# PF3D7_0407700 Uncharacterized protein, Plasmodium falciparum [Q9U0K9]

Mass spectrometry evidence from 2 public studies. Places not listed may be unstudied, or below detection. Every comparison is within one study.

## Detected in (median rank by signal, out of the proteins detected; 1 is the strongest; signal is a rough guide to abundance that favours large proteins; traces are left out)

  cultured cells | rank 2400 of 4100 (1 study)

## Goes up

  GD1 knockout vs wild type, day 5, in Plasmodium falciparum gametocytes in cultured human red blood cells: 1.6× (n=5)

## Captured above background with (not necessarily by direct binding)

  BDP1-GFP pull-down vs control beads, in GFP-trap pull-downs from nuclear extract of mixed-stage asexual Plasmodium falciparum 3D7 parasites: 5.3× (n=4)
  PF3D7_0306100-GFP pull-down vs control beads, in GFP-trap pull-downs from nuclear extract of mixed-stage asexual Plasmodium falciparum 3D7 parasites: 12× (n=4)